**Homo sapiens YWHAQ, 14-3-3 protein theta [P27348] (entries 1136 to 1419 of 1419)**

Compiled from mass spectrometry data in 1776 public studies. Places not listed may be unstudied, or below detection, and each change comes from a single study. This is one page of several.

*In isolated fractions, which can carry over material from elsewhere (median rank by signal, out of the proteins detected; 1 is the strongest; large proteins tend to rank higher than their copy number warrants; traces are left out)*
- PLB-985 cells, extracellular vesicles; #260 of 1500 (1 study)
- HIPEC cells, extracellular vesicles (Homo sapiens with Human betaherpesvirus 5); #330 of 2300 (1 study)
- MCF7 cells, cytosol; #200 of 810 (1 study)
- HEK293T cells, mitochondria; #360 of 2800 (1 study)
- colorectal cancer organoids, culture medium; #420 of 3700 (1 study)
- SH-SY5Y cells, extracellular neuromelanin-like granules; #300 of 1900 (1 study)
- MT-2 cells, culture medium (Homo sapiens with human T-lymphotropic virus 1); #200 of 830 (1 study)
- PLB-985 cells, extracellular vesicles (Homo sapiens with Aspergillus fumigatus); #280 of 1500 (1 study)
- cerebral cortex, microvessels; #550 of 6100 (1 study)
- H1650 cells, culture medium; #190 of 730 (1 study)
- HUVEC, extracellular matrix deposit; #300 of 1700 (1 study)
- RS4;11 cells, cell surface; #370 of 2600 (1 study)
- H2228 cells, culture medium; #270 of 1300 (1 study)
- mesenchymal stem cells, culture medium; #230 of 950 (1 study)
- U2OS cells, mitochondrial membranes; #440 of 3600 (1 study)
- H1975 cells, culture medium; #260 of 1200 (1 study)
- frontal cortex, aggregate-depleted supernatant; #290 of 1500 (1 study)
- liver, RIPA-soluble fraction; #360 of 2200 (1 study)
- bone marrow mesenchymal stem cells, culture medium; #210 of 760 (2 studies, 190 to 230)
- pancreatic cancer stem cells, culture medium; #280 of 1400 (1 study)
- cerebral cortex, insoluble fraction; #270 of 1200 (1 study)
- TOM-1 cells, cell surface; #370 of 2300 (1 study)
- plasma cells, cell surface; #460 of 3500 (1 study)
- cancer-associated fibroblasts, culture medium; #500 of 4100 (1 study)
- HCT116 cells, cytoplasm; #420 of 3000 (2 studies, 180 to 670)
- H3255 cells, culture medium; #220 of 840 (1 study)
- BV-173 cells, cell surface; #390 of 2500 (1 study)
- KBM-7 cells, chromatin; #450 of 3200 (1 study)
- SU-DHL-5 cells, chromatin; #460 of 3400 (1 study)
- K562 cells, extracellular vesicles; #270 of 1200 (1 study)
- WI-26 fibroblasts, culture medium; #350 of 2000 (1 study)
- primary NK cells, extracellular vesicles; #330 of 1700 (1 study)
- MOLM-14 cells, extracellular vesicles; #420 of 2800 (1 study)
- HaCaT cells, culture medium; #270 of 1100 (3 studies, 140 to 320)
- HEK293T cells, FUS droplets; #390 of 2400 (1 study)
- SEM cells, cell surface; #390 of 2400 (1 study)
- blood plasma, extracellular vesicles; #300 of 1400 (4 studies, 190 to 480)
- 16HBE14o- cells, extracellular vesicles; #230 of 830 (1 study)
- placental mesenchymal stromal cells, extracellular vesicles; #240 of 880 (1 study)
- hippocampus, extracellular vesicles; #240 of 870 (1 study)
- HCT116 cells, membranes; #460 of 3100 (2 studies, 240 to 690)
- induced pluripotent stem cells, mitochondria-enriched membranes; #480 of 3300 (1 study)
- BxPC-3 cells, culture medium; #420 of 2600 (1 study)
- HF-TERT fibroblasts, cell surface (Homo sapiens with human cytomegalovirus); #350 of 1700 (1 study)
- ASC52telo cells, extracellular vesicles; #520 of 3700 (1 study)
- Brodmann area 39 cortex, sarkosyl-insoluble fraction; #310 of 1200 (1 study)
- MDA-MB-231 cells, sheddome supernatant; #400 of 2100 (1 study)
- KE-37 cells, centrosomes; #480 of 3000 (1 study)
- MIA PaCa-2 cells, membranes; #430 of 2300 (1 study)
- hippocampus, RIPA buffer extract; #580 of 4200 (1 study)
- RKO cells, culture medium; #420 of 2200 (1 study)
- RPMI 8226 cells, cell surface; #460 of 2600 (2 studies)
- umbilical vein endothelial cells, mitochondria; #490 of 2900 (1 study)
- HEK293 cells, nucleus; #320 of 1200 (1 study)
- red blood cells, membranes; #300 of 1100 (1 study)
- skin, cellular extract; #350 of 1500 (1 study)
- mesenchymal stromal cells, extracellular vesicles; #430 of 2200 (1 study)
- BEL-1 cells, cell surface; #440 of 2300 (1 study)
- aorta, whole extract; #320 of 1200 (1 study)
- SUP-B15 cells, cell surface; #450 of 2300 (1 study)
- stem cells from human exfoliated deciduous teeth, culture medium; #430 of 2100 (1 study)
- H1703 cells, culture medium; #310 of 1100 (1 study)
- HEK293T cells, extracellular vesicles; #460 of 2300 (4 studies, 230 to 630)
- DiFi cells, extracellular nanoparticles; #340 of 1300 (1 study)
- ARPE-19 cells, early endosomes; #480 of 2600 (1 study)
- RT4 cells, amyloid fraction; #340 of 1300 (1 study)
- brain microvascular endothelial cells, extracellular vesicles; #450 of 2200 (2 studies, 250 to 650)
- liver, RIPA-insoluble fraction; #380 of 1600 (1 study)
- IMR-90 cells, soluble fraction; #840 of 7100 (1 study)
- U2OS cells, microtubule-enriched residue; #540 of 2800 (1 study)
- breast adipose tissue, extracellular vesicles; #480 of 2300 (1 study)
- HEK293F cells, microsomes; #600 of 3500 (1 study)
- cerebral cortex, synaptoneurosomes; #760 of 5400 (1 study)
- SH-SY5Y cells, cell surface; #500 of 2300 (1 study)
- HT-1197 cells, amyloid fraction; #400 of 1500 (1 study)
- NCI-H358 cells in decellularized lung scaffold, extracellular matrix extract (Homo sapiens with Rattus norvegicus); #570 of 3000 (1 study)
- OMM2.5 cells, extracellular vesicles; #420 of 1600 (1 study)
- HCC4018 cells, culture medium; #410 of 1500 (1 study)
- RPE1 cells, DNA-protein cross-links; #500 of 2200 (1 study)
- Jurkat cells, nucleus; #460 of 1900 (1 study)
- KG-1a cells, SMA-resistant membranes; #560 of 2700 (1 study)
- blood plasma, depleted of abundant proteins; #600 of 3000 (3 studies, 440 to 1100)
- K562 cells, lysosomal insoluble fraction; #650 of 3600 (1 study)
- bone marrow mesenchymal stromal cells, culture medium; #480 of 1900 (1 study)
- Jurkat cells, SMA-resistant membranes; #420 of 1500 (1 study)
- KOPN-8 cells, cell surface; #510 of 2100 (1 study)
- pancreatic stellate cells, cell surface; #460 of 1800 (1 study)
- HAP1 cells, mitochondria; #580 of 2700 (1 study)
- angular gyrus, Sarkosyl-soluble fraction; #720 of 4000 (1 study)
- glomerulus, cellular fraction; #540 of 2300 (1 study)
- HEK293 cells, Sarkosyl-soluble fraction; #680 of 3300 (1 study)
- foreskin fibroblasts, nucleus; #800 of 4500 (1 study)
- cerebral cortex, sarkosyl-insoluble fraction; #520 of 1800 (1 study)
- virions (Zaire ebolavirus with Homo sapiens); #720 of 3300 (1 study)
- N/TERT keratinocytes, cell surface; #660 of 2800 (1 study)
- myoblasts, membranes; #700 of 3000 (1 study)
- HCT116 cells, mitochondria; #670 of 2700 (1 study)
- U2OS cells, mitochondria; #600 of 2100 (1 study)
- retinal pigment epithelium, mitochondria-enriched fraction; #850 of 4100 (1 study)
- HEK293 cells, mitochondria; #750 of 3100 (6 studies, 380 to 1300)
- EBV B lymphoblastoid cells, cell surface; #700 of 2700 (1 study)
- L363 cells, cell surface; #730 of 3000 (1 study)
- Huh7 cells, cytoplasm; #1000 of 5700 (1 study)
- rhabdomyosarcoma cells, membranes; #940 of 4500 (1 study)
- KM12L4a cells, culture medium; #740 of 2700 (1 study)
- ARPE-19 cells, late endosomes; #690 of 2400 (1 study)
- NCI-H358 tumoroids, extracellular matrix extract; #720 of 2500 (1 study)
- P493-6 cells, membranes; #760 of 2700 (1 study)
- IMR-90 cells, insoluble fraction; #1200 of 7300 (1 study)
- HEK293 cells, exported nanoparticle-condensate complexes; #740 of 2500 (1 study)
- K562 cells, mitochondria insoluble fraction; #790 of 2700 (1 study)
- angular gyrus, sarkosyl-insoluble fraction; #1600 of 7500 (1 study)
- PC-3 cells, membranes; #1300 of 4600 (1 study)
- fibroblasts, organelles (Homo sapiens with Murine respirovirus); #1700 of 6700 (1 study)

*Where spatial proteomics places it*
- cytosol; U2OS cells, HFFF2 cells, HEK293 cells, SGBS adipocytes, SGBS preadipocytes, THP-1 cells, iNeurons, HaCaT cells, CFBE41o- cells, A549 cells
- cytoplasm; MRC-5 cells, fibroblasts, liver

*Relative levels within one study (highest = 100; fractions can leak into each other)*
- MDA-MB-157 cells 100, SUM149PT cells 88, HCC1143 cells 74, MCF7 cells 68, down to T47D cells 47
- cortical neurons 100, neural progenitor cells 41, induced pluripotent stem cells 30
- liver sinusoidal endothelial cells 100, hepatic stellate cells 95, Kupffer cells 40, hepatocytes 18
- A-498 cells 100, Caki-2 cells 59, ECRF24 cells 47, ACHN cells 44, down to Caki-1 cells 36
- REH cells cell surface 100, RS4;11 cells cell surface 70, SEM cells cell surface 68, TOM-1 cells cell surface 64, down to EBV B lymphoblastoid cells cell surface 29
- RS4;11 cells 100, U-937 cells 68, ME-1 cells 66, HEL92.1.7 cells 64, down to ML-2 cells 32
- RPMI-7951 cells 100, SH-4 cells 56, SK-MEL-1 cells 44, A375 cells 42, down to SK-MEL-3 cells 38
- TT cells 100, COR-L24 cells 99, SU.86.86 cells 68, KYSE-270 cells 48
- MIA PaCa-2 cells 100, PL45 cells 69, AsPC-1 cells 58, Hs 766T cells 40
- foreskin fibroblasts 100, 2102Ep cells 73, embryonic stem cells 43
- Caco-2 cells membranes 100, SK-BR-3 cells membranes 47, PNT2 cells membranes 30
- fractions of trophectoderm stem cells: extracellular vesicles 100, whole 42, nanovesicles 5
- SNU-387 cells 100, HLE cells 68, SNU-182 cells 65, HLF cells 50, down to HuH-6 cells 11
- A431 cells 100, NCI-H1975 cells 97, SK-MEL-147 cells 97, MCF7 cells 95, down to K562 cells 42
- MIA PaCa-2 cells 100, Panc 10.05 cells 88, PANC-1 cells 74, HPAC cells 69, down to AsPC-1 cells 38
- SNU-387 cells 100, HLE cells 69, PH5CH-LTm cells 67, SNU-182 cells 65, down to Huh-6 cells 11
- PANC-1 cells 100, PANC-1 and stellate cell co-culture 94, pancreatic stellate cells 36
- NIH:OVCAR-3 cells 100, CaOV3 cells 78, SK-OV-3 cells 78, ES-2 cells 67, down to JHOC-5 cells 32
- fractions of neural stem cells: cytosol 100, whole 87, nucleus 39
- fractions of DiFi cells: extracellular vesicles 100, heavy extracellular vesicles 12
- fractions of HEK293T cells: whole 100, microsomes 91, SEC61b-positive ER membrane vesicles 53
- fractions of aorta: anion exchange early peak 100, anion exchange late peak 36, whole extract 20
- fractions of aorta: anion exchange late peak 100, whole extract 79, heparin cation exchange peak 30

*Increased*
- 24 h after induction vs uninduced, both DMSO vehicle, in chromatin fraction of human BLaER1 cells: 1.5× (n=3)
- activated platelet-rich plasma vs platelet-poor plasma, in blood plasma fractions of elderly patients after depletion of abundant proteins: 5× (n=32)
- BT-549 triple-negative breast cancer cells vs non-tumorigenic MCF-10A cells, in human BT-549 breast cancer cells vs human MCF-10A breast epithelial cells: 1.5× (n=9)
- SARS-CoV-2 infection (24 h) vs mock, in human Calu-3 cells: 2× (n=3)
- day 25 vs day 0 of differentiation, in human cerebral organoids derived from stem cells: 1.3× (n=4)
- day 43 vs day 0 of differentiation, in human cerebral organoids derived from stem cells: 2× (n=4)
- day 70 vs day 0 of differentiation, in human cerebral organoids derived from stem cells: 2.9× (n=4)
- day 120 vs day 0 of differentiation, in human cerebral organoids derived from stem cells: 2.9× (n=4)
- subarachnoid hemorrhage vs control, in cerebrospinal fluid from human patients: 1.9× (n=4)
- neurons vs neural progenitor cells, in cortical neurons differentiated from human induced pluripotent stem cells vs neural progenitor cells differentiated from human induced pluripotent stem cells: 2.4× (n=6)
- cortical organoids (IDMA medium) vs undifferentiated iPSCs, in 10-week cortical organoids differentiated from human induced pluripotent stem cells vs human induced pluripotent stem cells (UCLiOO017-A-1 line): 10× (n=3)
- cortical organoids (BrainPhys medium) vs undifferentiated iPSCs, in 10-week cortical organoids differentiated from human induced pluripotent stem cells vs human induced pluripotent stem cells (UCLiOO017-A-1 line): 5.8× (n=3)
- 14 days of differentiation (PBS) vs undifferentiated, in human neural stem cells differentiated in culture for 14 days vs human neural stem cells in culture: 1.6× (n=3)
- invasive carcinoma vs FOXJ1-negative epithelium, in laser-microdissected epithelial cells from human fallopian tube lesions and high-grade serous carcinoma: 1.6× (n=6)
- chronic heat stress 39 °C for 4 days vs 37 °C, Hsp90β knockout, in human HEK293T cells: 1.5× (n=3)
- MG132 vs DMSO in cysteine-free medium, in human HEK293T cells: 1.8× (n=4)
- LYSET knockout vs wild type, in lysosomes purified from human HEK293T cells: 2.2× (n=3)
- PSTK knockout vs wild type, both treated with BSO, in human HT-1080 cells: 1.6× (n=5)
- 25 µM mitragynine (24 h) vs DMSO vehicle, in human HT-29 colorectal adenocarcinoma cells: 1.5× (n=5)
- day 10 vs day 0 of neuronal differentiation, in H9 human embryonic stem cells differentiating into induced neurons by NGN2 induction: 1.3× (n=2)
- day 12 vs day 0 of neuronal differentiation, in H9 human embryonic stem cells differentiating into induced neurons by NGN2 induction: 1.5× (n=2)
- 9 days of differentiation vs undifferentiated iPSCs, in human iPSC-derived NGN2-induced glial-free excitatory neurons (igNeurons) differentiated from iPSCs: 2.1× (n=3)
- day 40 neurons vs undifferentiated iPSCs, in human iPSC-derived NGN2-induced glial-free excitatory neurons (igNeurons) differentiated from iPSCs: 3.4× (n=3)
- day 7 of neuronal induction vs undifferentiated iPSCs, in human iPSC-derived cells carrying doxycycline-inducible NGN2, cultured feeder-free: 1.6× (n=3)
- day 14 of neuronal induction vs undifferentiated iPSCs, in human iPSC-derived cells carrying doxycycline-inducible NGN2, cultured feeder-free: 1.6× (n=3)
- day 17 of differentiation vs day 0, in human induced pluripotent stem cells differentiated into keratinocytes in culture: 2× (n=5)
- day 10 of neuronal differentiation vs undifferentiated iPSCs, in human KOLF2.1J iPSCs differentiated into neurons in culture: 2.1× (n=5)
- day 14 of neuronal differentiation vs undifferentiated iPSCs, in human KOLF2.1J iPSCs differentiated into neurons in culture: 2.1× (n=5)
- day 21 of neuronal differentiation vs undifferentiated iPSCs, in human KOLF2.1J iPSCs differentiated into neurons in culture: 2.3× (n=5)
- day 28 of neuronal differentiation vs undifferentiated iPSCs, in human KOLF2.1J iPSCs differentiated into neurons in culture: 2.1× (n=5)
- ATP6V1E1 knockdown vs non-targeting control, in lysosomes isolated by Lyso-IP from human K562 CRISPRi cells (total lysosomal extract): 1.4× (n=3)
- day 34 vs day 22 of differentiation, in kidney organoids differentiated from human induced pluripotent stem cells: 1.5× (n=3)
- severe alcohol-related hepatitis vs healthy liver, in RIPA-soluble protein fraction of human liver tissue: 1.6× (n=11)
- alcohol-related cirrhosis vs healthy liver, in RIPA-soluble protein fraction of human liver tissue: 1.6× (n=11)
- day 15 of differentiation vs day 0, wild type, in human LUHMES cells differentiated towards neurons in culture: 1.9× (n=3)
- lung adenocarcinoma vs matched adjacent normal lung, in surgically resected lung tissue from lung adenocarcinoma patients: 1.5× (n=22)
- TA shRNA knockdown vs wild type (10 days), in human MKL-1 Merkel cell carcinoma cells: 1.6× (n=3)
- differentiation time point 10 vs time point 1, in human iPSC-derived patterned motor neurons: 1.8× (n=2)
- CAF-induced MDSC vs immature dendritic cells, in monocyte-derived myeloid cells from healthy human blood donors: 1.6× (n=3)
- 3D neurosphere culture vs 2D monolayer culture, in iPSC-derived neural stem cells from human donors: 1.4× (n=5)
- day 18 vs day 0 of neuronal induction, 2D culture, in human ReNcell neural stem cells differentiated into neurons: 1.3× (n=2)
- 48 h after enzymatic dissociation vs undissociated monolayer, in human induced pluripotent stem cell-derived retinal pigment epithelium monolayers: 1.4× (n=3)
- HFrEF with right ventricular dysfunction vs non-failing donor hearts, in right ventricular myocardium of human hearts: 1.6× (n=10)
- MZ1-resistant vs parental, in human SUM159 breast cancer cells: 2.3× (n=4)
- PMA-differentiated M0 macrophages vs undifferentiated THP-1 monocytes, in PMA-differentiated human THP-1 macrophages vs human THP-1 cells: 1.6× (n=3)
- fibroid vs myometrium, in uterine fibroid tissue from women undergoing surgery vs uterine myometrium tissue from women undergoing surgery for uterine fibroids: 1.4× (n=39)

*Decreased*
- actinomycin D + nutlin-3a vs untreated, in human A549 lung carcinoma cells (lysate): 1.8× (n=3)
- adipogenic differentiation (14 days) vs undifferentiated, in human bone marrow-derived mesenchymal stromal cells expanded in culture: 2.1× (n=5)
- bone marrow (immature) reticulocytes vs circulating reticulocytes, in human bone marrow reticulocytes vs human circulating reticulocytes isolated from peripheral blood: 1.5× (n=4)
- complicated lesion vs atheromatous plaque, in human carotid artery tissue: quantified only in Atheroma (n=5)
- 30 days of differentiation vs undifferentiated stem cells, in human neocortex-derived neuroepithelial stem cell cultures: 1.7× (n=3)
- 60 days of differentiation vs undifferentiated stem cells, in human neocortex-derived neuroepithelial stem cell cultures: 1.8× (n=3)
- 90 days of differentiation vs undifferentiated stem cells, in human neocortex-derived neuroepithelial stem cell cultures: 1.7× (n=3)
- Alzheimer's disease (Braak 4-6) vs non-demented controls (Braak 0-3), in frontal cortex tissue homogenates from human donors: 1.7× (n=30)
- cerebral amyloid angiopathy vs non-demented controls (Braak 0-3), in frontal cortex tissue homogenates from human donors: 1.6× (n=5)
- 15 µM BI8626 (24 h) vs DMSO vehicle, in human HEK293T cells: 1.8× (n=4)
- day 12 of HC3X differentiation vs day 0 undifferentiated, in human induced pluripotent stem cells undergoing hepatogenic differentiation: 2.2× (n=4)
- day 20 of HC3X differentiation vs day 0 undifferentiated, in human induced pluripotent stem cells undergoing hepatogenic differentiation: 2.4× (n=4)
- HCMV infection (72 h) vs mock, in wild-type cells, in human HFF-1 foreskin fibroblasts: 1.6× (n=4)
- MG132 (from 2 h after infection) vs no MG132, in vaccinia virus infection at 12 h, in human HFFF-TERT fibroblasts: 1.3× (n=3)
- MERS-CoV infection (24 h) vs mock, in human Huh7 hepatoma cells: 1.3× (n=3)
- PHLDA1 silencing vs control shRNA, in human IMR-32 neuroblastoma cells stably transduced with shRNA lentivirus: 1.8× (n=5)
- induced hepatocytes vs iPSCs, both control, in induced hepatocytes differentiated from human iPSCs in culture vs human induced pluripotent stem cells: 1.8× (n=5)
- Torin vs untreated, in quintuple ER-phagy receptor knockout, in day-12 induced neurons derived from human H9 embryonic stem cells: 1.6× (n=3)
- aneurysm tissue without thrombus vs control aorta, in infrarenal abdominal aorta tissue from human adults: 3× (n=5)
- day 4 of differentiation vs day 0 iPSCs, in human Ff-I01 iPSCs differentiated into hepatocyte-like cells in 2D culture: 1.6× (n=2)
- day 7 of differentiation vs day 0 iPSCs, in human Ff-I01 iPSCs differentiated into hepatocyte-like cells in 2D culture: 3.2× (n=3)
- day 9 of differentiation vs day 0 iPSCs, in human Ff-I01 iPSCs differentiated into hepatocyte-like cells in 2D culture: 2.4× (n=3)
- day 11 of differentiation vs day 0 iPSCs, in human Ff-I01 iPSCs differentiated into hepatocyte-like cells in 2D culture: 2.9× (n=3); this study has 3 more such comparisons
- differentiation day 3 (72 h) vs proliferating myoblasts (day -1), in immortalized human KM155C25 skeletal muscle satellite cells: 1.5× (n=3)
- differentiation day 4 (96 h) vs proliferating myoblasts (day -1), in immortalized human KM155C25 skeletal muscle satellite cells: 1.7× (n=3)
- hepatocellular carcinoma vs intrahepatic cholangiocarcinoma on normal liver, in fresh-frozen tumour tissue from patients with liver or bile duct cancers: 2.8× (n=6)
- formalin-fixed paraffin-embedded vs fresh frozen preservation, in WHO grade I meningioma tumour tissue from patients: 1.6× (n=8)
- day 10 vs day 1 of differentiation, without IGF1, in primary human myotubes differentiated in culture from skeletal muscle myoblasts in serum-free medium: 1.7× (n=4)
- day 10 vs day 1 of differentiation, with IGF1, in primary human myotubes differentiated in culture from skeletal muscle myoblasts in serum-free medium: 2× (n=4)
- day 59 duct-like organoids vs day 13 pancreatic progenitors, in pancreatic cells differentiated in vitro from human embryonic stem cell line HUES8: 1.3× (n=3)
- erythrocytes vs circulating reticulocytes, in human erythrocytes isolated from peripheral blood vs human circulating reticulocytes isolated from peripheral blood: 1.6× (n=4)
- retinoic acid in 10% FBS for 6 days vs undifferentiated, in human SH-SY5Y neuroblastoma cells: 1.5× (n=3)
- oxaliplatin vs untreated, both with scramble siRNA, in human SW620 colorectal cancer cells: 2.3× (n=3)
- SW620 vs SW480 cells, in human SW620 colorectal adenocarcinoma cells vs human SW480 colorectal adenocarcinoma cells: 1.9× (n=3)
- chronic vs acute stimulation at day 6, in in vitro stimulated primary human T cells: 1.5× (n=3)
- Sertoli cell only syndrome vs obstructive azoospermia with normal spermatogenesis, in formalin-fixed paraffin-embedded testis biopsies from men with azoospermia: 1.6× (n=9)
- reconditioning with whole blood vs decellularized, in tissue-engineered human veins: 1.5× (n=15)

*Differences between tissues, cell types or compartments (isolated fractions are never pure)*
- adipocyte-fraction EVs vs stromal vascular fraction EVs, in Homo sapiens extracellular vesicles: 1.9× lower (n=11)
- primary adipocytes vs stromal vascular fraction, in Homo sapiens: 1.8× lower (n=7)
- anion exchange late peak vs protein extract, in guanidine-HCl extracts of thoracic aortic aneurysm tissue from patients: 1.7× higher (n=3)
- anion exchange early peak vs protein extract, in guanidine-HCl extracts of thoracic aortic aneurysm tissue from patients: 4.8× higher (n=3)
- anion exchange late peak vs early peak, in guanidine-HCl extracts of thoracic aortic aneurysm tissue from patients: 2.7× lower (n=3)
- heparin cation exchange peak vs protein extract, in guanidine-HCl extracts of thoracic aortic aneurysm tissue from patients: 2.7× lower (n=4)
- EV-rich SEC fraction vs bulk protein SEC fraction, in Homo sapiens ascites: 10× higher (n=12)
- P1 subpopulation vs unfractionated bulk sEVs, in Homo sapiens cardiac progenitor cells extracellular vesicles: 1.7× higher (n=4)
- P2 subpopulation vs unfractionated bulk sEVs, in Homo sapiens cardiac progenitor cells extracellular vesicles: 1.7× lower (n=4)
- P1 vs P2 subpopulation, in small extracellular vesicles from human cardiac progenitor cell cultures, SEC-separated: 3.2× higher (n=4)
- nucleus vs cytosol, resting cells, in Homo sapiens CD4+ T cells: 7× lower (n=3)
- membrane/organelle fraction vs cytosol, resting cells, in Homo sapiens CD4+ T cells: 3.8× lower (n=3)
- isolated cerebral vessels vs bulk cortical tissue, in cortical brain tissue of healthy adult humans: 2.7× lower (n=4)
- nucleus vs cytoplasm in mock-infected cells, in Homo sapiens cultured cells: 2.7× lower (n=4)
- heavy EVs vs small EVs, in conditioned medium of human DiFi colorectal cancer cells grown in a 3D hollow-fiber bioreactor: 3.4× lower (n=4)
- non-vesicular fraction vs small EVs, in conditioned medium of human DiFi colorectal cancer cells grown in a 3D hollow-fiber bioreactor: quantified only in Small EVs (n=4)
- embryonic stem cells vs foreskin fibroblasts, in Homo sapiens: 2× lower (n=3)
- fibroblastic foci vs IPF alveoli, in laser-capture microdissected formalin-fixed lung tissue from humans: 1.7× higher (n=12)
- foreskin fibroblasts vs H9 embryonic stem cells, in Homo sapiens: 1.3× higher (n=3)
- foreskin fibroblasts vs HS980 embryonic stem cells, in Homo sapiens: 1.5× higher (n=3)
- nuclear vs cytoplasmic fraction, mock-infected, in Homo sapiens foreskin fibroblasts: 5.6× lower (n=3)
- nuclear fraction vs cytoplasmic fraction, in Homo sapiens HEK293F cells: 3.1× lower (n=4)
- microsomes vs cell lysate, in human HEK293T cells expressing cleavable epitope-tagged REEP5: 1.6× lower (n=3)
- hepatic stellate cells vs hepatocytes, in Homo sapiens: 4.1× higher (n=3)
- HepG2 cells vs PH5CH hepatocytes, in Homo sapiens: 1.6× lower (n=3)
- HLE cells vs PH5CH hepatocytes, in Homo sapiens: 1.9× higher (n=3)
- hiPS cells vs HEK293 cells, both carrying inducible KRAB-dCas9, in Homo sapiens: 2.6× higher (n=3)
- neurites vs somata, wild-type ZNF804A, in Homo sapiens iPSC-derived cortical neurons: 1.6× higher (n=5)
- 100,000 g pellet vs 10,000 g pellet, in extracellular vesicles from conditioned medium of human Jurkat cells: 1.6× higher (n=3)
- KURAMOCHI vs NIHOVCAR3 cells, in Homo sapiens: 1.9× lower (n=6)
- liver sinusoidal endothelial cells vs hepatocytes, in Homo sapiens: 4.5× higher (n=3)
- MoVes vs small EVs, in extracellular vesicles from human MDA-MB-231 breast cancer cells: 1.7× higher (n=3)
- extracellular vesicle fraction vs soluble factor fraction, in serum-free conditioned medium of human MRC5 lung fibroblasts: 4.4× lower (n=5)
- nucleus vs whole cell input, in human neural stem cells: 2.1× lower (n=4)
- nucleus vs cytosol, in human neural stem cells: 2.5× lower (n=4)
- hSYN1::dTomato+ neurons vs SOX2::EGFP+ progenitors at day 40, in Homo sapiens: 1.5× higher (n=3)
- hSYN1::dTomato+ neurons vs SOX2::EGFP+ progenitors at day 60, in Homo sapiens: 1.3× higher (n=3)
- large EVs vs small EVs, both from non-demented controls, in Homo sapiens prefrontal cortex: 2.2× higher (n=3, technical repeats)
- RS4;11 B-ALL cells vs EBV B lymphoblastoid cells, in Homo sapiens cell surface: 2.4× higher (n=3)
- fast-twitch vs slow-twitch fibers, before training, in Homo sapiens skeletal muscle fibers: 1.6× lower (n=5)
- large extracellular vesicles vs cell lysate, in human SW480 colorectal cancer cells: 1.6× higher (n=3)
- small extracellular vesicles vs cell lysate, in human SW620 colorectal cancer cells: 1.8× higher (n=3)
- large extracellular vesicles vs cell lysate, in human SW620 colorectal cancer cells: 1.8× higher (n=3)
- extruded nanovesicles vs whole cell lysate, in Homo sapiens trophectoderm stem cells: 9.7× lower (n=5)
- extracellular vesicles vs whole cell lysate, in Homo sapiens trophectoderm stem cells: 2.3× higher (n=6)
- purified myelin vs white matter homogenate, in Homo sapiens white matter: 2.6× lower (n=2)

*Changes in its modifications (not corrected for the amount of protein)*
- K139 ubiquitylation (GlyGly on lysine) (P27348): atrial fibrillation vs sinus rhythm, in left atrial appendage tissue of patients undergoing cardiac valve surgery: 1.6× higher (n=3)
- K157 acetylation (P27348): HDAC3 knockout with catalytically inactive HDAC3 vs wild type, in human HAP1 cells: 1.4× lower (n=3)
- K27 acetylation (P27348): HDAC3 knockout with catalytically inactive HDAC3 vs wild type, in human HAP1 cells: 1.4× lower (n=3)
- K3 ubiquitylation (GlyGly on lysine) (P27348): atrial fibrillation vs sinus rhythm, in left atrial appendage tissue of patients undergoing cardiac valve surgery: 1.6× higher (n=3)
- K49 ubiquitylation (GlyGly on lysine) (P27348): atrial fibrillation vs sinus rhythm, in left atrial appendage tissue of patients undergoing cardiac valve surgery: 1.7× higher (n=3)
- K49 ubiquitination (diGly remnant on lysine) (P27348): CCNF knockout vs wild type, in human SH-SY5Y cells: 1.5× lower (n=4)
- K68 acetylation (P27348): HDAC3 knockout with catalytically inactive HDAC3 vs wild type, in human HAP1 cells: 1.5× lower (n=3)
- K68 ubiquitination (diGly remnant on lysine) (P27348): CCNF knockout vs wild type, in human SH-SY5Y cells: 1.9× lower (n=4)
- K74 acetylation (P27348): HDAC3 knockout with catalytically inactive HDAC3 vs wild type, in human HAP1 cells: 2× lower (n=3)
- K85 acetylation (P27348): HDAC3 knockout with catalytically inactive HDAC3 vs wild type, in human HAP1 cells: 1.4× lower (n=3)
- S230 phosphorylation (P27348): vincristine vs untreated, in human BE(2)-C MYCN-amplified neuroblastoma cells: 2.6× higher (n=3)
- S232 phosphorylation (P27348): USP7 inhibitor (4 h) vs untreated, in human retinal pigment epithelial cells: 1.8× lower (n=2)
- S232 phosphorylation (P27348): okadaic acid vs untreated, in human retinal pigment epithelial cells: 1.4× lower (n=3)
- S232 phosphorylation (P27348): MRTX1257 (72 h) vs DMSO, in human SW837 colorectal cancer cells: 1.7× lower (n=4)
- S45 phosphorylation (P27348): vvDD-IL2 vaccinia virus infection vs mock, in human PANC-1 pancreatic carcinoma cells: 1.3× lower (n=4)
- Y128 phosphotyrosine (P27348): ETC-159 (56 h) vs vehicle, in orthotopic xenograft tumours of human HPAF-II pancreatic cancer cells in NSG mice: quantified only in vehicle (n=5)